LOX1.4 (Seed linoleate 9S-lipoxygenase) in Glycine max

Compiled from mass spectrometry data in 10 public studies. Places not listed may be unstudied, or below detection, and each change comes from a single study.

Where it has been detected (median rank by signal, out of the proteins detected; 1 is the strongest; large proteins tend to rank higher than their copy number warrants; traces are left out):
* root | no. 2 of 5500 (1 study)
* radicle | no. 11 of 3100 (1 study)
* alternative protein food | no. 55 of 4300 (1 study)
* leaf | no. 160 of 1800 (4 studies, 97 to 230)
* leaf (Glycine max with Tetranychus urticae) | no. 200 of 840 (1 study)
* miso (microbial community with Glycine max) | no. 690 of 1200 (1 study)
* tofu | no. 810 of 1300 (1 study)
* seed | no. 2200 of 3500 (1 study)

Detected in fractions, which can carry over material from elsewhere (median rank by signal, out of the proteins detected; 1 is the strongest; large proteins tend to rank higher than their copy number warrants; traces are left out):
* root nodule, mitochondria | no. 520 of 2600 (1 study)

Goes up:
* first trifoliate leaves of soybean (Williams 82) seedlings grown hydroponically | low phosphate vs high phosphate | 1.8x (n=3)
* leaves of soybean plants (Glycine max) | Tetranychus urticae infestation (21 days) vs not infested | 5.8x (n=3)

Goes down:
* radicles of germinating soybean seeds | 50 mM CaCl2 vs water | 1.9x (n=3)